== Arabidopsis thaliana ARM repeat superfamily protein (At5g27970) ==

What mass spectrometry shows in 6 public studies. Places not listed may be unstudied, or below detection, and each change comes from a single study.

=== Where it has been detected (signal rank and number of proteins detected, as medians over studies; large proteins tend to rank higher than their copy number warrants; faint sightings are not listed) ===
  leaf epidermis [no. 2100 of 3700 (1 study)]
  seed [no. 3700 of 7800 (1 study)]
  root [no. 3900 of 7100 (2 studies, 3600 to 4300)]

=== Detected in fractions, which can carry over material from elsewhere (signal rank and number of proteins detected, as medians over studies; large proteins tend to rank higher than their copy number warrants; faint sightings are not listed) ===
  seed, polysomes [no. 1100 of 6400 (1 study)]

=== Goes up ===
  seeds of Arabidopsis thaliana accession Cvi-0; imbibed (48 h) vs after-ripened seeds, monosomal fraction: 3.9x (n=3)

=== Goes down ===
  Arabidopsis thaliana Col-0 plants; nitrogen starvation vs control with nitrogen: 2.4x (n=4)
  Arabidopsis thaliana plants; nitrogen starvation vs control with nitrogen, in atg5 knockout: 1.9x (n=4)